## Mus musculus Commd1 COMM domain-containing protein 1

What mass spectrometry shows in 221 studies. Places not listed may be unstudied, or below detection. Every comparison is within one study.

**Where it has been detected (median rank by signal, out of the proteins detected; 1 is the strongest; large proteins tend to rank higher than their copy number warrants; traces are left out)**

small intestine epithelium [rank 800 of 4900 (1 study)]
splenic red pulp macrophages [rank 1500 of 6400 (1 study)]
tail tendon [rank 940 of 2300 (1 study)]
cultured microglia [rank 1800 of 7000 (1 study)]
microglia [rank 1900 of 6000 (9 studies, middle half 1500 to 2800)]
alveolar macrophages [rank 1600 of 4000 (1 study)]
peritoneal macrophages [rank 2200 of 6800 (1 study)]
RAW264.7 cells [rank 2100 of 5700 (2 studies, 820 to 3300)]
mast cells [rank 2200 of 6600 (1 study)]
cortical GFP-negative cells [rank 1900 of 4700 (1 study)]
spinal cord stem cell cultures [rank 2500 of 7700 (1 study)]
Hoxb8-derived macrophages [rank 2100 of 5100 (2 studies, 1600 to 2500)]
kidney tubules [rank 2300 of 6600 (1 study)]
quadriceps muscle [rank 2000 of 4000 (1 study)]
hematopoietic progenitor cells [rank 2700 of 6600 (1 study)]
Hepa 1-6 cells [rank 2700 of 6100 (2 studies, 1600 to 3700)]
iKras PDAC cells [rank 2500 of 5100 (1 study)]
BV-2 cells [rank 3000 of 7100 (2 studies, 2000 to 4000)]
pluripotent stem cells [rank 3000 of 7000 (1 study)]
glomerulus [rank 2900 of 6300 (3 studies, 2800 to 4000)]
IMG microglial cells [rank 3200 of 7700 (2 studies, 2100 to 4300)]
dorsal root ganglion [rank 3500 of 8800 (2 studies, 3100 to 3800)]
pancreatic islets [rank 3400 of 8500 (2 studies, 2500 to 4300)]
gonadal adipose tissue [rank 3000 of 6400 (1 study)]
cortical cultures [rank 2400 of 4200 (1 study)]
large intestine [rank 3200 of 7300 (1 study)]
pancreatic cancer organoids [rank 2700 of 5100 (1 study)]
midbrain [rank 2700 of 5100 (1 study)]
visceral adipose tissue [rank 3100 of 6300 (2 studies, 2500 to 3600)]
CD4+ T cells [rank 3200 of 6700 (4 studies, 2200 to 4600)]
sciatic nerve [rank 3300 of 7000 (3 studies, 2600 to 4100)]
subcutaneous adipose tissue [rank 3700 of 8700 (1 study)]
neural stem cells [rank 3100 of 6200 (2 studies, 2300 to 3800)]
spinal cord macrophages [rank 3600 of 8400 (1 study)]
aorta [rank 2800 of 4800 (1 study)]
intestine [rank 3500 of 7800 (2 studies, 3000 to 4000)]
left atrium [rank 3000 of 5500 (1 study)]
kidney [rank 3200 of 6300 (12 studies, middle half 2600 to 3800)]
lung adenocarcinoma cells [rank 3000 of 5500 (1 study)]
cerebral cortex [rank 3400 of 6900 (4 studies, 2800 to 4300)]
right ventricle [rank 3000 of 5100 (1 study)]
retinal progenitor cells [rank 2900 of 4700 (1 study)]
jejunum [rank 3700 of 7600 (2 studies, 3100 to 4200)]
pancreas [rank 3600 of 7400 (2 studies, 3500 to 3700)]
blood progenitor cells [rank 3800 of 8300 (1 study)]
bone marrow-derived macrophages [rank 3300 of 6300 (6 studies, 2000 to 3800)]
AML cells [rank 3200 of 5600 (1 study)]
inhibitory forebrain neurons [rank 2600 of 3800 (1 study)]
gonadal white adipocytes [rank 3700 of 7600 (1 study)]
subcutaneous white adipose tissue [rank 3300 of 6100 (3 studies, 3000 to 4400)]
colon [rank 3900 of 8200 (4 studies, 2800 to 5400)]
pericytes [rank 3000 of 5000 (1 study)]
hippocampus [rank 3500 of 6500 (9 studies, middle half 3200 to 3900)]
intestinal crypts [rank 2800 of 4100 (1 study)]
paw skin [rank 3600 of 6900 (2 studies, 3000 to 4300)]
MutuDC cells [rank 3500 of 6400 (1 study)]
striatum [rank 3100 of 5100 (3 studies, 2800 to 4200)]
lymph node T cells [rank 3700 of 7000 (1 study)]
retina [rank 3900 of 7700 (1 study)]
glomeruli [rank 4300 of 9700 (1 study)]
spleen [rank 3800 of 7500 (9 studies, middle half 3700 to 3900)]
right atrium [rank 3300 of 5500 (2 studies, 3100 to 3500)]
liver [rank 3400 of 5900 (30 studies, middle half 2700 to 3800)]
cortical neurons [rank 3700 of 6900 (1 study)]
heart [rank 3100 of 4600 (6 studies, 1300 to 3600)]
left ventricle [rank 3300 of 5100 (2 studies, 3000 to 3500)]
stomach [rank 4000 of 7700 (3 studies, 3000 to 5100)]
cortex [rank 3700 of 6700 (1 study)]
immortalized bone marrow-derived macrophages [rank 3300 of 5100 (3 studies, 2600 to 3400)]
preosteoclasts [rank 3400 of 5600 (1 study)]
embryonic fibroblasts [rank 3800 of 6900 (9 studies, middle half 3100 to 4100)]
epididymal white adipose tissue [rank 3600 of 6200 (3 studies, 2600 to 3700)]
pancreatic epithelial cells [rank 3400 of 5400 (1 study)]
C2C12 cells [rank 3900 of 7200 (1 study)]
skeletal muscle [rank 3700 of 6500 (3 studies, 2200 to 4000)]
small cell lung cancer cells [rank 3500 of 5700 (1 study)]
head [rank 3500 of 5800 (1 study)]
cytotoxic T cells [rank 3600 of 6000 (2 studies, 3300 to 3800)]
brown adipose tissue [rank 3600 of 6100 (3 studies, 3600 to 4100)]
E0771 cells [rank 3700 of 6000 (1 study)]
liver-recruited macrophages [rank 3200 of 4600 (1 study)]
forebrain [rank 4200 of 7600 (1 study)]
embryo [rank 3600 of 5700 (1 study)]
NIH-3T3 cells [rank 4000 of 6800 (3 studies, 2800 to 4000)]
gastruloids [rank 3600 of 5500 (1 study)]
hepatocytes [rank 3700 of 5800 (2 studies, 2500 to 4800)]
hippocampal neurons [rank 4300 of 8000 (1 study)]
small intestine [rank 3500 of 5200 (1 study)]
CD8+ T cells [rank 4000 of 6800 (8 studies, middle half 3500 to 4100)]
cerebellum [rank 3800 of 6000 (3 studies, 3800 to 4200)]
lung [rank 4000 of 6600 (11 studies, middle half 3500 to 4800)]
tenocytes [rank 3900 of 6200 (1 study)]
hypothalamus [rank 4000 of 6700 (4 studies, 3700 to 4700)]
Ba/F3 cells [rank 3800 of 5700 (1 study)]
liver sinusoidal endothelial cells [rank 4100 of 6500 (1 study)]
lung fibroblasts [rank 4300 of 7100 (1 study)]
embryo head [rank 4300 of 7400 (1 study)]
B16 cells [rank 3800 of 5600 (1 study)]
colon epithelial cells [rank 4200 of 6800 (1 study)]
hepatoma cells [rank 4800 of 8600 (1 study)]
LLC cells [rank 3800 of 5500 (1 study)]
brain [rank 4400 of 7200 (12 studies, middle half 3400 to 4600)]
embryonic stem cells [rank 4100 of 6100 (7 studies, 2000 to 4500)]
pancreatic cancer cells [rank 4400 of 7100 (1 study)]
kidney glomerulus [rank 4900 of 8800 (1 study)]
cardiac outflow tract [rank 4200 of 6200 (1 study)]
posterior presomitic mesoderm [rank 4700 of 7800 (1 study)]
spermatocytes [rank 4500 of 7000 (1 study)]
diaphragm [rank 4200 of 6100 (1 study)]
anterior presomitic mesoderm [rank 4800 of 7800 (1 study)]
Th2 cells [rank 4600 of 7200 (2 studies, 4600 to 4700)]
activated B cells [rank 4900 of 7800 (2 studies, 4400 to 5500)]
B16-F10 cells [rank 4800 of 7400 (1 study)]
somites [rank 5100 of 7800 (1 study)]
bone marrow [rank 5100 of 7600 (2 studies, 4200 to 6000)]
fibroblasts [rank 5200 of 7900 (1 study)]
spermatogonia [rank 5000 of 7300 (1 study)]
thymus [rank 5300 of 7900 (2 studies, 5100 to 5400)]
brain endothelial cells [rank 5000 of 7200 (1 study)]
podocytes [rank 5100 of 7400 (1 study)]
T cells [rank 5200 of 7400 (1 study)]
primary neurons [rank 6400 of 9200 (1 study)]

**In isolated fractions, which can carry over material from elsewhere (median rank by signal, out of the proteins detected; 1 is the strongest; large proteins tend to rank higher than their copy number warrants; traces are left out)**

kidney, nuclear extract [rank 670 of 7200 (1 study)]
liver, nuclear extract [rank 1400 of 6500 (1 study)]
lung, nuclear extract [rank 2100 of 7400 (1 study)]

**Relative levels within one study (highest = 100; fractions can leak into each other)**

kidney 100, liver 80, subcutaneous white adipose tissue 79, gonadal adipose tissue 79, down to skeletal muscle 42
fractions of neural stem cells: cytosol 100, whole 62, nucleus 15

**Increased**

activated vs naive — primary B cells from mouse lymph nodes — 1.6-fold (n=3)
mTOR inhibitor (2 days) vs normal E4.5 — single pre-implantation mouse embryos — 2.8-fold (n=5)
96 h vs 0 h — mouse embryonic stem cell-derived gastruloids — 1.8-fold (n=3)
heterozygous Chchd10 mutant knock-in vs wild type — heart tissue of mice — 1.6-fold (n=4)
30% caloric restriction vs ad libitum feeding, both with vehicle — kidney of adult male C57Bl6 mice — quantified only in restriction + vehicle (n=5)

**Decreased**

high-fat diet vs normal chow diet — aorta arch of adult male Ldlr-/- mice — 1.8-fold (n=5)
rapamycin vs no rapamycin, both with anti-IgM + anti-CD40 + IL-4 — primary B cells from mouse lymph nodes, activated in culture — 3.9-fold (n=3)
wild-type C. rodentium-attached cells (6 dpi) vs uninfected — EpCAM+ colonic epithelial cells sorted from distal colon of C57BL/6 mice — 1.7-fold (n=3)
CRM12 C. rodentium-attached cells (6 dpi) vs uninfected — EpCAM+ colonic epithelial cells sorted from distal colon of C57BL/6 mice — 1.8-fold (n=3)
C. rodentium-attached vs non-attached cells, wild-type infection at 6 dpi — EpCAM+ colonic epithelial cells sorted from distal colon of C57BL/6 mice — 1.4-fold (n=3)
C. rodentium-attached vs non-attached cells, CRM12 infection at 6 dpi — EpCAM+ colonic epithelial cells sorted from distal colon of C57BL/6 mice — 1.4-fold (n=3)
epiblast-like stem cells (72 h) vs 2iL ground state — mouse E14Tg2a embryonic stem cells — 1.6-fold (n=3)
2iL to serum/LIF for 3 days vs 2iL — mouse E14Tg2a embryonic stem cells — 1.5-fold (n=3)
epiblast-like cells (48 h differentiation) vs naive embryonic stem cells, both wild type — epiblast-like cells differentiated for 48 h from mouse J1 embryonic stem cells vs naive mouse J1 embryonic stem cells cultured in 2i/LIF — 1.5-fold (n=3)
LPS (12 h) vs untreated — immortalised bone marrow-derived macrophages (iBMDM) from mice, control sgRNA — 1.9-fold (n=4)
APP NL-G-F knock-in vs wild type, 12 months old — CD11b-positive microglia isolated from cerebrum of mice — 1.6-fold (n=3)
cycloheximide vs control — mouse NIH/3T3 fibroblasts — 1.9-fold (n=4)

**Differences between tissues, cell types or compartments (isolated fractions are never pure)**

kidney vs liver, ZT4 — Mus musculus nuclear extract — 2.6-fold higher (n=3)
nucleus vs whole cell input — mouse neural stem cells — 4.2-fold lower (n=4)
nucleus vs cytosol — mouse neural stem cells — 7-fold lower (n=4)